# PADG_04213, Tyrosinase copper-binding domain-containing protein in Paracoccidioides brasiliensis

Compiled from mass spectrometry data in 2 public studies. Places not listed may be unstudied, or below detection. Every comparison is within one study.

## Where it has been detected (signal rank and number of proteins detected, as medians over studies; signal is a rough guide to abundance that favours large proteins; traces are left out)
- yeast cells: no. 120 of 1200 (1 study)
- cultured cells: no. 230 of 1800 (1 study)

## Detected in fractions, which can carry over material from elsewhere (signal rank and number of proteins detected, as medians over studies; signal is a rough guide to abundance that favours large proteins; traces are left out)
- cultured cells, extracellular vesicles: no. 110 of 660 (1 study)